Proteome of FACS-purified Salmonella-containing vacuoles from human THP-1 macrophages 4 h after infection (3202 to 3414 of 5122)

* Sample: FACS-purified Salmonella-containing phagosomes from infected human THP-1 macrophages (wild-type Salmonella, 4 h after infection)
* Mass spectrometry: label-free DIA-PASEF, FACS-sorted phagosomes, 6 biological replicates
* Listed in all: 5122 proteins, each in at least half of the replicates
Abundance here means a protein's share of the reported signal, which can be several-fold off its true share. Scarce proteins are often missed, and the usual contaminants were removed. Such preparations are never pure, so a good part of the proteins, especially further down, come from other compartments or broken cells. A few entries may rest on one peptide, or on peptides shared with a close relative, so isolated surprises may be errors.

* Copine-3 (CPNE3) [O75131] from Homo sapiens: 25 ppm, known location: nucleus and cytoplasm
* All trans-polyprenyl-diphosphate synthase PDSS1 (PDSS1) [Q5T2R2] from Homo sapiens: 25 ppm, found in 5 of 6, known location: mitochondrion
* Phosphatidylinositol transfer protein beta isoform (PITPNB) [P48739] from Homo sapiens: 25 ppm, known location: Golgi and endoplasmic reticulum
* Transcription termination/antitermination protein NusA (nusA) [A0A0H3NM77] from Salmonella enterica: 25 ppm
* Serine/threonine-protein phosphatase PP1-gamma catalytic subunit (PPP1CC) [P36873] from Homo sapiens: 25 ppm, found in 5 of 6, known location: cytoplasm and nucleus
* Ras-related protein Rab-22A (RAB22A) [Q9UL26] from Homo sapiens: 25 ppm, found in 5 of 6, known location: endosome membrane and cell membrane
* Melanotransferrin (MELTF) [P08582] from Homo sapiens: 25 ppm, known location: cell membrane
* Ubiquitin-conjugating enzyme E2 variant 1 (UBE2V1) [Q13404] from Homo sapiens: 25 ppm, known location: nucleus
* DUF1471 domain-containing protein (yahO) [A0A0H3N846] from Salmonella enterica: 25 ppm, found in 3 of 6
* Cell division cycle 5-like protein (CDC5L) [Q99459] from Homo sapiens: 25 ppm, known location: nucleus and cytoplasm
* Glycerol-3-phosphate dehydrogenase 1-like protein (GPD1L) [Q8N335] from Homo sapiens: 25 ppm, known location: cytoplasm
* isochorismate synthase (entC) [A0A0H3NIR9] from Salmonella enterica: 25 ppm, found in 5 of 6
* 3'(2'),5'-bisphosphate nucleotidase 1 (BPNT1) [O95861] from Homo sapiens: 25 ppm
* Serine/threonine-protein kinase 10 (STK10) [O94804] from Homo sapiens: 25 ppm, known location: cell membrane
* Ran GTPase-activating protein 1 (RANGAP1) [P46060] from Homo sapiens: 25 ppm, known location: cytoplasm and nucleus
* Toll-like receptor 1 (TLR1) [Q15399] from Homo sapiens: 25 ppm, known location: cell membrane and cytoplasmic vesicle
* Butyrophilin subfamily 2 member A1 (BTN2A1) [Q7KYR7] from Homo sapiens: 25 ppm, known location: membrane
* Pyridoxal phosphate homeostasis protein (PLPBP) [O94903] from Homo sapiens: 25 ppm, found in 5 of 6
* Mitochondrial fission regulator 1-like (MTFR1L) [Q9H019] from Homo sapiens: 24 ppm, known location: mitochondrion
* Sorting nexin-4 (SNX4) [O95219] from Homo sapiens: 24 ppm, found in 5 of 6, known location: early endosome membrane
* Pyridoxal-dependent decarboxylase domain-containing protein 1 (PDXDC1) [Q6P996] from Homo sapiens: 24 ppm
* Sorting nexin-27 (SNX27) [Q96L92] from Homo sapiens: 24 ppm, known location: early endosome membrane and cytoplasm
* Major facilitator superfamily domain-containing protein 8 (MFSD8) [Q8NHS3] from Homo sapiens: 24 ppm, known location: endosome membrane and lysosome
* Aspartate carbamoyltransferase regulatory chain (pyrI) [A0A0H3NJ94] from Salmonella enterica: 24 ppm, found in 5 of 6
* RNA-binding protein 14 (RBM14) [Q96PK6] from Homo sapiens: 24 ppm, known location: nucleus and nucleolus
* Collagen alpha-1(VI) chain (COL6A1) [P12109] from Homo sapiens: 24 ppm, known location: secreted and extracellular space
* WD repeat- and FYVE domain-containing protein 4 (WDFY4) [Q6ZS81] from Homo sapiens: 24 ppm, known location: early endosome and endoplasmic reticulum
* Activator of 90 kDa heat shock protein ATPase homolog 1 (AHSA1) [O95433] from Homo sapiens: 24 ppm, found in 5 of 6, known location: cytoplasm and cytosol
* Nucleolar complex protein 2 homolog (NOC2L) [Q9Y3T9] from Homo sapiens: 24 ppm, known location: nucleus and nucleoplasm
* Galactocerebrosidase (GALC) [P54803] from Homo sapiens: 24 ppm, known location: lysosome
* Mitochondrial import inner membrane translocase subunit Tim8 B (TIMM8B) [Q9Y5J9] from Homo sapiens: 24 ppm, known location: mitochondrion
* Xylosyltransferase 1 (XYLT1) [Q86Y38] from Homo sapiens: 24 ppm, known location: Golgi and secreted
* Ninjurin-1 (NINJ1) [Q92982] from Homo sapiens: 24 ppm, found in 5 of 6, known location: cell membrane and synaptic cell membrane
* AP-3 complex subunit beta-1 (AP3B1) [O00203] from Homo sapiens: 24 ppm, known location: cytoplasmic vesicle and clathrin-coated vesicle membrane
* 2,5-didehydrogluconate reductase DkgA (dkgA) [A0A0H3NRZ3] from Salmonella enterica: 24 ppm
* Signal peptidase I (lepB) [A0A0H3NG56] from Salmonella enterica: 24 ppm
* Acetyl-coenzyme A carboxylase carboxyl transferase subunit alpha (accA) [A0A0H3N894] from Salmonella enterica: 24 ppm
* Ceramide synthase 1 (CERS1) [P27544] from Homo sapiens: 24 ppm, found in 5 of 6, known location: endoplasmic reticulum
* Lactadherin (MFGE8) [Q08431] from Homo sapiens: 24 ppm, found in 5 of 6, known location: membrane and secreted
* Intermembrane lipid transfer protein VPS13A (VPS13A) [Q96RL7] from Homo sapiens: 24 ppm, known location: mitochondrion and endoplasmic reticulum
* Rab3 GTPase-activating protein catalytic subunit (RAB3GAP1) [Q15042] from Homo sapiens: 24 ppm, found in 5 of 6, known location: cytoplasm and endoplasmic reticulum
* Oxysterol-binding protein-related protein 11 (OSBPL11) [Q9BXB4] from Homo sapiens: 24 ppm, known location: late endosome membrane and Golgi
* Sphingosine-1-phosphate phosphatase 1 (SGPP1) [Q9BX95] from Homo sapiens: 24 ppm, known location: endoplasmic reticulum and cell membrane
* Golgin subfamily A member 3 (GOLGA3) [Q08378] from Homo sapiens: 24 ppm, known location: cytoplasm and Golgi
* 45 kDa calcium-binding protein (SDF4) [Q9BRK5] from Homo sapiens: 24 ppm, known location: Golgi and cytoplasm
* Tumor protein p53-inducible protein 11 (TP53I11) [O14683] from Homo sapiens: 24 ppm, known location: membrane
* ABC transporter substrate-binding protein (yehZ) [A0A0H3ND92] from Salmonella enterica: 24 ppm
* N-acetylglucosamine-1-phosphotransferase subunit gamma (GNPTG) [Q9UJJ9] from Homo sapiens: 24 ppm, found in 5 of 6, known location: secreted and Golgi
* Protein EFR3 homolog A (EFR3A) [Q14156] from Homo sapiens: 24 ppm, known location: cell membrane and cytoplasm
* Cytochrome c oxidase assembly protein COX18, mitochondrial (COX18) [Q8N8Q8] from Homo sapiens: 24 ppm, known location: mitochondrion
* DUF2884 family protein (yggN) [A0A0H3NLY2] from Salmonella enterica: 24 ppm
* YicC family protein (yicC) [A0A0H3NHH1] from Salmonella enterica: 24 ppm
* Platelet-activating factor acetylhydrolase IB subunit alpha1 (PAFAH1B3) [Q15102] from Homo sapiens: 24 ppm, known location: cytoplasm
* Exosome complex component RRP45 (EXOSC9) [Q06265] from Homo sapiens: 24 ppm, found in 5 of 6, known location: cytoplasm and nucleus
* 5'-3' exoribonuclease 2 (XRN2) [Q9H0D6] from Homo sapiens: 24 ppm, known location: nucleus and nucleolus
* Serine/threonine-protein kinase 26 (STK26) [Q9P289] from Homo sapiens: 24 ppm, found in 5 of 6, known location: cytoplasm and Golgi
* Trifunctional purine biosynthetic protein adenosine-3 (GART) [P22102] from Homo sapiens: 24 ppm
* GTPase Der (engA) [A0A0H3NEC5] from Salmonella enterica: 24 ppm
* Dynein light chain Tctex-type 1 (DYNLT1) [P63172] from Homo sapiens: 24 ppm, found in 3 of 6, known location: Golgi and cytoplasm
* Phospholipid-transporting ATPase IH (ATP11A) [P98196] from Homo sapiens: 24 ppm, known location: cell membrane and early endosome
* Lysosomal phospholipase A and acyltransferase (PLA2G15) [Q8NCC3] from Homo sapiens: 24 ppm, known location: lysosome and secreted
* Fumarate reductase subunit C (frdC) [A0A0H3NVT1] from Salmonella enterica: 24 ppm, found in 4 of 6
* Nuclear autoantigen Sp-100 (SP100) [P23497] from Homo sapiens: 24 ppm, known location: nucleus and pml body
* Ubiquitin-conjugating enzyme E2 D3 (UBE2D3/UBE2D2) [P61077] from Homo sapiens: 24 ppm, known location: cell membrane and endosome membrane
* Mitogen-activated protein kinase kinase kinase kinase 4 (MAP4K4) [O95819] from Homo sapiens: 24 ppm, known location: cytoplasm
* Transient receptor potential cation channel subfamily M member 4 (TRPM4) [Q8TD43] from Homo sapiens: 23 ppm, known location: cell membrane and endoplasmic reticulum
* Lipoyl synthase, mitochondrial (LIAS) [O43766] from Homo sapiens: 23 ppm, known location: mitochondrion
* Nuclear migration protein nudC (NUDC) [Q9Y266] from Homo sapiens: 23 ppm, known location: cytoplasm and cytoskeleton
* Acetyl-coenzyme A synthetase (acs) [A0A0H3NIU7] from Salmonella enterica: 23 ppm
* Protein FMC1 homolog (FMC1) [Q96HJ9] from Homo sapiens: 23 ppm, known location: mitochondrion
* Centromere protein V (CENPV) [Q7Z7K6] from Homo sapiens: 23 ppm, known location: chromosome and centromere
* Peptidase T (pepT) [A0A0H3NKC2] from Salmonella enterica: 23 ppm
* N-myc-interactor (NMI) [Q13287] from Homo sapiens: 23 ppm, known location: cytoplasm and nucleus
* RAD50-interacting protein 1 (RINT1) [Q6NUQ1] from Homo sapiens: 23 ppm, known location: cytoplasm and endoplasmic reticulum
* Macoilin (MACO1) [Q8N5G2] from Homo sapiens: 23 ppm, known location: nucleus and cell projection
* Alpha-1-antichymotrypsin (SERPINA3) [P01011] from Homo sapiens: 23 ppm, found in 5 of 6, known location: secreted
* Kinase inhibitor (ybhB) [A0A0H3NJ87] from Salmonella enterica: 23 ppm, found in 4 of 6
* Inorganic pyrophosphatase (PPA1) [Q15181] from Homo sapiens: 23 ppm, found in 5 of 6, known location: cytoplasm
* Interferon-induced protein with tetratricopeptide repeats 3 (IFIT3) [O14879] from Homo sapiens: 23 ppm, known location: cytoplasm and mitochondrion
* Threonylcarbamoyladenosine tRNA methylthiotransferase (CDKAL1) [Q5VV42] from Homo sapiens: 23 ppm, known location: endoplasmic reticulum
* Myeloid cell nuclear differentiation antigen (MNDA) [P41218] from Homo sapiens: 23 ppm, found in 5 of 6, known location: nucleus and cytoplasm
* Ubiquitin-associated protein 2-like (UBAP2L) [Q14157] from Homo sapiens: 23 ppm, known location: nucleus and chromosome
* Probable ATP-dependent RNA helicase DDX60 (DDX60) [Q8IY21] from Homo sapiens: 23 ppm, known location: cytoplasm
* Alpha-L-iduronidase (IDUA) [P35475] from Homo sapiens: 23 ppm, known location: lysosome
* GPI alpha-1,2-mannosyltransferase 3 (PIGB) [Q92521] from Homo sapiens: 23 ppm, found in 5 of 6, known location: endoplasmic reticulum
* FK506-binding protein 15 (FKBP15) [Q5T1M5] from Homo sapiens: 23 ppm, known location: cytoplasm and cell projection
* Cytochrome c oxidase assembly factor 7 (COA7) [Q96BR5] from Homo sapiens: 23 ppm, known location: mitochondrion
* Exocyst complex component 5 (EXOC5) [O00471] from Homo sapiens: 23 ppm, known location: cytoplasm and midbody
* Bifunctional protein PutA (putA) [A0A0H3NAG7] from Salmonella enterica: 23 ppm
* S-phase kinase-associated protein 1 (SKP1) [P63208] from Homo sapiens: 23 ppm, found in 5 of 6
* UPF0482 protein YnfB (ynfB) [A0A0H3NBA9] from Salmonella enterica: 23 ppm, found in 5 of 6
* Conserved oligomeric Golgi complex subunit 3 (COG3) [Q96JB2] from Homo sapiens: 23 ppm, found in 5 of 6, known location: Golgi
* Inositol 1,4,5-trisphosphate-gated calcium channel ITPR3 (ITPR3) [Q14573] from Homo sapiens: 23 ppm, known location: endoplasmic reticulum and cytoplasmic vesicle
* S-(hydroxymethyl)glutathione dehydrogenase (adhC) [A0A0H3NBV8] from Salmonella enterica: 23 ppm, found in 5 of 6
* AT-rich interactive domain-containing protein 3A (ARID3A) [Q99856] from Homo sapiens: 23 ppm, found in 4 of 6, known location: nucleus and cytoplasm
* Methionine aminopeptidase 1D, mitochondrial (METAP1D) [Q6UB28] from Homo sapiens: 23 ppm, known location: mitochondrion
* Synaptosomal-associated protein 29 (SNAP29) [O95721] from Homo sapiens: 23 ppm, known location: cytoplasm and Golgi
* Ribonuclease I (rna) [A0A0H3N8U0] from Salmonella enterica: 23 ppm
* Phospholipid transfer protein (PLTP) [P55058] from Homo sapiens: 23 ppm, found in 5 of 6, known location: secreted and nucleus
* ER degradation-enhancing alpha-mannosidase-like protein 2 (EDEM2) [Q9BV94] from Homo sapiens: 23 ppm, known location: endoplasmic reticulum
* Potassium channel subfamily K member 6 (KCNK6) [Q9Y257] from Homo sapiens: 23 ppm, found in 5 of 6, known location: late endosome membrane and lysosome
* Bcl-2-like protein 1 (BCL2L1) [Q07817] from Homo sapiens: 23 ppm, known location: mitochondrion and cytoplasmic vesicle
* Starch-binding domain-containing protein 1 (STBD1) [O95210] from Homo sapiens: 23 ppm, known location: preautophagosomal structure membrane and endoplasmic reticulum
* Exocyst complex component 8 (EXOC8) [Q8IYI6] from Homo sapiens: 23 ppm, known location: cytoplasm and perinuclear region
* Phosphoinositide 3-kinase regulatory subunit 4 (PIK3R4) [Q99570] from Homo sapiens: 23 ppm, known location: late endosome and cytoplasmic vesicle
* Vinculin (VCL) [P18206] from Homo sapiens: 23 ppm, known location: cell membrane and cell junction
* Alpha-2-macroglobulin-like protein 1 (A2ML1) [A8K2U0] from Homo sapiens: 23 ppm, known location: secreted
* Asparagine--tRNA ligase, cytoplasmic (NARS1) [O43776] from Homo sapiens: 23 ppm, known location: cytoplasm
* Anaerobic dimethyl sulfoxide reductase chain B (dmsB) [A0A0H3NA43] from Salmonella enterica: 23 ppm
* Polyisoprenoid diphosphate/phosphate phosphohydrolase PLPP6 (PLPP6) [Q8IY26] from Homo sapiens: 23 ppm, known location: endoplasmic reticulum and nucleus
* DNA ligase (lig) [A0A0H3NFL2] from Salmonella enterica: 23 ppm, found in 5 of 6
* Death-associated protein kinase 1 (DAPK1) [P53355] from Homo sapiens: 23 ppm, known location: cytoplasm and cytoskeleton
* Rho GTPase-activating protein 4 (ARHGAP4) [P98171] from Homo sapiens: 23 ppm, known location: cytoplasm
* S-adenosyl-L-methionine-dependent tRNA 4-demethylwyosine synthase TYW1 (TYW1) [Q9NV66] from Homo sapiens: 23 ppm
* Caprin-1 (CAPRIN1) [Q14444] from Homo sapiens: 23 ppm, known location: cytoplasm and cytoplasmic ribonucleoprotein granule
* Plasma membrane ascorbate-dependent reductase CYBRD1 (CYBRD1) [Q53TN4] from Homo sapiens: 23 ppm, found in 5 of 6, known location: cell membrane and apical cell membrane
* NAD-dependent protein deacylase sirtuin-5, mitochondrial (SIRT5) [Q9NXA8] from Homo sapiens: 23 ppm, found in 5 of 6, known location: mitochondrion and cytoplasm
* Mpv17-like protein 2 (MPV17L2) [Q567V2] from Homo sapiens: 23 ppm, known location: membrane and mitochondrion
* Lipase maturation factor 2 (LMF2) [Q9BU23] from Homo sapiens: 23 ppm, known location: endoplasmic reticulum
* Kinesin-1 heavy chain (KIF5B) [P33176] from Homo sapiens: 23 ppm, known location: cytoplasm and cytoskeleton
* Glycerol-3-phosphate transporter (glpT) [A0A0H3NJJ9] from Salmonella enterica: 23 ppm
* G-protein-signaling modulator 3 (GPSM3) [Q9Y4H4] from Homo sapiens: 23 ppm, known location: cytoplasm
* ATP-dependent Clp protease ATP-binding subunit ClpA (clpA) [A0A0H3NBC6] from Salmonella enterica: 23 ppm
* Transmembrane protein 143 (TMEM143) [Q96AN5] from Homo sapiens: 23 ppm, known location: membrane
* Protein S100-A6 (S100A6) [P06703] from Homo sapiens: 22 ppm, found in 4 of 6, known location: nucleus and cytoplasm
* Mitochondrial S-adenosylmethionine carrier protein (SLC25A26) [Q70HW3] from Homo sapiens: 22 ppm, found in 5 of 6, known location: mitochondrion
* Mineralization regulator ANKH (ANKH) [Q9HCJ1] from Homo sapiens: 22 ppm, found in 5 of 6, known location: cell membrane
* Lipoprotein (ybjP) [A0A0H3NJI3] from Salmonella enterica: 22 ppm, found in 5 of 6
* 33 kDa chaperonin (hslO) [A0A0H3NMK2] from Salmonella enterica: 22 ppm
* GEL complex subunit OPTI (RAB5IF) [Q9BUV8] from Homo sapiens: 22 ppm, known location: endoplasmic reticulum and mitochondrion
* Putative ribosome-binding factor A, mitochondrial (RBFA) [Q8N0V3] from Homo sapiens: 22 ppm, known location: mitochondrion
* L-threonine 3-dehydrogenase (tdh) [A0A0H3NHD4] from Salmonella enterica: 22 ppm, found in 5 of 6
* Casein kinase I isoform gamma-3 (CSNK1G3) [Q9Y6M4] from Homo sapiens: 22 ppm, known location: cytoplasm
* Dynactin subunit 2 (DCTN2) [Q13561] from Homo sapiens: 22 ppm, known location: cytoplasm and cytoskeleton
* Inhibin beta A chain (INHBA) [P08476] from Homo sapiens: 22 ppm, known location: secreted
* Zinc finger BED domain-containing protein 2 (ZBED2) [Q9BTP6] from Homo sapiens: 22 ppm, found in 3 of 6, known location: nucleus
* Oxidative stress defense protein (yggE) [A0A0H3NFT8] from Salmonella enterica: 22 ppm
* Ubiquilin-1 (UBQLN1) [Q9UMX0] from Homo sapiens: 22 ppm, known location: cytoplasm and nucleus
* Possible lipoprotein (ygdI) [A0A0H3NRA3] from Salmonella enterica: 22 ppm, found in 5 of 6
* 14-3-3 protein eta (YWHAH) [Q04917] from Homo sapiens: 22 ppm
* Anaerobic glycerol-3-phosphate dehydrogenase subunit B (glpB) [A0A0H3NNT3] from Salmonella enterica: 22 ppm
* Exostosin-like 2 (EXTL2) [Q9UBQ6] from Homo sapiens: 22 ppm, known location: endoplasmic reticulum and secreted
* Phosphatidylinositol 3-kinase catalytic subunit type 3 (PIK3C3) [Q8NEB9] from Homo sapiens: 22 ppm, known location: midbody and late endosome
* Ribosomal protein S6 kinase alpha-1 (RPS6KA1) [Q15418] from Homo sapiens: 22 ppm, known location: nucleus and cytoplasm
* Nitrogen regulatory protein P-II (glnB) [A0A0H3NG37] from Salmonella enterica: 22 ppm
* Sulfhydryl oxidase 1 (QSOX1) [O00391] from Homo sapiens: 22 ppm, known location: Golgi and secreted
* ER lumen protein-retaining receptor 1 (KDELR1) [P24390] from Homo sapiens: 22 ppm, known location: Golgi and cytoplasmic vesicle
* Formin-like protein 2 (FMNL2) [Q96PY5] from Homo sapiens: 22 ppm, known location: cytoplasm
* Enoyl-CoA hydratase domain-containing protein 2, mitochondrial (ECHDC2) [Q86YB7] from Homo sapiens: 22 ppm, known location: mitochondrion
* E3 ubiquitin-protein ligase Itchy homolog (ITCH) [Q96J02] from Homo sapiens: 22 ppm, found in 5 of 6, known location: cell membrane and cytoplasm
* Adapter SH3BGRL (SH3BGRL) [O75368] from Homo sapiens: 22 ppm, known location: cytoplasm and cytosol
* Leucine zipper protein 1 (LUZP1) [Q86V48] from Homo sapiens: 22 ppm, known location: cytoplasm and cytoskeleton
* Phosphatidylglycerol--prolipoprotein diacylglyceryl transferase (lgt) [A0A0H3NFN6] from Salmonella enterica: 22 ppm, found in 4 of 6
* 6-phosphogluconolactonase (ybhE) [A0A0H3NEG7] from Salmonella enterica: 22 ppm
* Major vault protein (MVP) [Q14764] from Homo sapiens: 22 ppm, known location: cytoplasm and nucleus
* Protein disulfide isomerase CRELD2 (CRELD2) [Q6UXH1] from Homo sapiens: 22 ppm, known location: endoplasmic reticulum
* Autotransporter domain-containing esterase (apeE) [A0A0H3NIP0] from Salmonella enterica: 22 ppm
* Eukaryotic translation initiation factor 3 subunit M (EIF3M) [Q7L2H7] from Homo sapiens: 22 ppm, known location: cytoplasm
* KHG/KDPG aldolase (eda) [A0A0H3NCB2] from Salmonella enterica: 22 ppm
* High-affinity zinc uptake system protein ZnuA (znuA) [A0A0H3NCN2] from Salmonella enterica: 22 ppm, found in 5 of 6
* Intermembrane lipid transfer protein VPS13C (VPS13C) [Q709C8] from Homo sapiens: 22 ppm, known location: mitochondrion and lipid droplet
* Thymidine kinase 2, mitochondrial (TK2) [O00142] from Homo sapiens: 22 ppm, known location: mitochondrion
* Poly(U)-binding-splicing factor PUF60 (PUF60) [Q9UHX1] from Homo sapiens: 22 ppm, found in 5 of 6, known location: nucleus
* Exosome complex component MTR3 (EXOSC6) [Q5RKV6] from Homo sapiens: 22 ppm, known location: cytoplasm and nucleus
* PDZ and LIM domain protein 7 (PDLIM7) [Q9NR12] from Homo sapiens: 22 ppm, known location: cytoplasm and cytoskeleton
* Bcl-2-related protein A1 (BCL2A1) [Q16548] from Homo sapiens: 22 ppm, found in 3 of 6, known location: cytoplasm
* MICOS complex subunit MIC25 (CHCHD6) [Q9BRQ6] from Homo sapiens: 22 ppm, found in 5 of 6, known location: mitochondrion
* Eukaryotic translation initiation factor 3 subunit F (EIF3F) [O00303] from Homo sapiens: 22 ppm, known location: cytoplasm
* Serine/threonine-protein kinase D2 (PRKD2) [Q9BZL6] from Homo sapiens: 22 ppm, found in 5 of 6, known location: cytoplasm and cell membrane
* Twisted gastrulation protein homolog 1 (TWSG1) [Q9GZX9] from Homo sapiens: 22 ppm, found in 5 of 6, known location: secreted
* Guanine nucleotide-binding protein subunit alpha-12 (GNA12) [Q03113] from Homo sapiens: 22 ppm, known location: cell membrane and lateral cell membrane
* Mannose-6-phosphate isomerase (manA) [A0A0H3NB52] from Salmonella enterica: 22 ppm
* Proactivator polypeptide-like 1 (PSAPL1) [Q6NUJ1] from Homo sapiens: 22 ppm, known location: secreted
* Solute carrier family 52, riboflavin transporter, member 2 (SLC52A2) [Q9HAB3] from Homo sapiens: 22 ppm, known location: cell membrane
* Chemotaxis signal transduction protein CheV (SL1344_2283) [A0A0H3NDU3] from Salmonella enterica: 22 ppm
* HIG1 domain family member 2A, mitochondrial (HIGD2A) [Q9BW72] from Homo sapiens: 22 ppm, found in 5 of 6, known location: mitochondrion
* Beta-arrestin-2 (ARRB2) [P32121] from Homo sapiens: 22 ppm, known location: cytoplasm and nucleus
* Histidine biosynthesis bifunctional protein HisIE (hisI) [A0A0H3NN68] from Salmonella enterica: 22 ppm, found in 4 of 6
* Protein O-mannosyl-transferase TMTC3 (TMTC3) [Q6ZXV5] from Homo sapiens: 22 ppm, known location: membrane and endoplasmic reticulum
* Vitamin K-dependent gamma-carboxylase (GGCX) [P38435] from Homo sapiens: 22 ppm, known location: endoplasmic reticulum
* Methyl-accepting chemotaxis protein (SL1344_3112) [A0A0H3NLZ8] from Salmonella enterica: 22 ppm
* Ribonuclease inhibitor (RNH1) [P13489] from Homo sapiens: 22 ppm, known location: cytoplasm and nucleus
* Interleukin-1 receptor accessory protein (IL1RAP) [Q9NPH3] from Homo sapiens: 22 ppm, known location: cell membrane and secreted
* Protein scribble homolog (SCRIB) [Q14160] from Homo sapiens: 22 ppm, known location: cell membrane and cell junction
* Lipopolysaccharide export system ATP-binding protein LptB (yhbG) [A0A0H3NM92] from Salmonella enterica: 21 ppm
* Succinate dehydrogenase assembly factor 2, mitochondrial (SDHAF2) [Q9NX18] from Homo sapiens: 21 ppm, found in 5 of 6, known location: mitochondrion
* Protein MAL2 (MAL2) [Q969L2] from Homo sapiens: 21 ppm, known location: cell membrane and apical cell membrane
* Cytoskeleton protein RodZ (yfgA) [A0A0H3NEC9] from Salmonella enterica: 21 ppm, found in 4 of 6
* Striatin-4 (STRN4) [Q9NRL3] from Homo sapiens: 21 ppm, known location: cytoplasm
* AarF domain-containing protein kinase 1 (ADCK1) [Q86TW2] from Homo sapiens: 21 ppm, known location: mitochondrion
* Oligopeptidase (opdB) [A0A0H3NCA6] from Salmonella enterica: 21 ppm
* Probable phosphatase YcdX (ycdX) [A0A0H3NK26] from Salmonella enterica: 21 ppm, found in 5 of 6
* Keratinocyte-associated transmembrane protein 2 (KCT2) [Q8NC54] from Homo sapiens: 21 ppm, known location: membrane
* Dynamin-1-like protein (DNM1L) [O00429] from Homo sapiens: 21 ppm, known location: cytoplasm and cytosol
* Alpha-1,4 glucan phosphorylase (glgP) [A0A0H3NH15] from Salmonella enterica: 21 ppm, found in 5 of 6
* Calpain small subunit 1 (CAPNS1) [P04632] from Homo sapiens: 21 ppm, found in 5 of 6, known location: cytoplasm and cell membrane
* Solute carrier family 2, facilitated glucose transporter member 5 (SLC2A5) [P22732] from Homo sapiens: 21 ppm, found in 5 of 6, known location: apical cell membrane and cell membrane
* Vigilin (HDLBP) [Q00341] from Homo sapiens: 21 ppm, known location: cytoplasm and nucleus
* Mpv17-like protein (MPV17L) [Q2QL34] from Homo sapiens: 21 ppm, known location: peroxisome
* Vacuolar protein sorting-associated protein 33A (VPS33A) [Q96AX1] from Homo sapiens: 21 ppm, known location: cytoplasmic vesicle and late endosome membrane
* GDP-fucose protein O-fucosyltransferase 4 (FUT11) [Q495W5] from Homo sapiens: 21 ppm, known location: endoplasmic reticulum
* Nucleoporin p54 (NUP54) [Q7Z3B4] from Homo sapiens: 21 ppm, known location: nucleus and nuclear pore complex
* Endothelial protein C receptor (PROCR) [Q9UNN8] from Homo sapiens: 21 ppm, known location: membrane
* Calcyclin-binding protein (CACYBP) [Q9HB71] from Homo sapiens: 21 ppm, found in 5 of 6, known location: nucleus and cytoplasm
* Centrosomal protein of 135 kDa (CEP135) [Q66GS9] from Homo sapiens: 21 ppm, known location: cytoplasm and cytoskeleton
* N-acetyllactosaminide beta-1,3-N-acetylglucosaminyltransferase 2 (B3GNT2) [Q9NY97] from Homo sapiens: 21 ppm, found in 5 of 6, known location: Golgi
* Collagen alpha-3(VI) chain (COL6A3) [P12111] from Homo sapiens: 21 ppm, known location: secreted and extracellular space
* Lysophospholipid acyltransferase LPCAT4 (LPCAT4) [Q643R3] from Homo sapiens: 21 ppm, known location: endoplasmic reticulum
* Small heat shock protein IbpA (hslT) [A0A0H3NN60] from Salmonella enterica: 21 ppm, found in 4 of 6
* Protein transport protein Sec24C (SEC24C) [P53992] from Homo sapiens: 21 ppm, known location: cytoplasmic vesicle and copii-coated vesicle membrane
* Intersectin-2 (ITSN2) [Q9NZM3] from Homo sapiens: 21 ppm, known location: cytoplasm
* La-related protein 1 (LARP1) [Q6PKG0] from Homo sapiens: 21 ppm, known location: cytoplasm and cytoplasmic granule
* Glucokinase (glk) [A0A0H3NDY0] from Salmonella enterica: 21 ppm, found in 5 of 6